== Danio rerio cd9r, Tetraspanin ==

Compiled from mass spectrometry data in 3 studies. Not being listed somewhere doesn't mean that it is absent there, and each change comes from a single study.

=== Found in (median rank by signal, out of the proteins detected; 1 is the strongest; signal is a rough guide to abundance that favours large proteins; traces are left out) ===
gastrointestinal tract | rank 1200 of 1700 (1 study)
liver | rank 2400 of 5200 (1 study)

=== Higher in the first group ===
day 14 (stationary phase) vs day 8 (exponential phase) — zebrafish PAC2 embryonic cell line cultured cells — 4.3x (n=4)
day 28 (late stationary phase) vs day 4 (early exponential phase) — zebrafish PAC2 embryonic cell line cultured cells — 7x (n=3)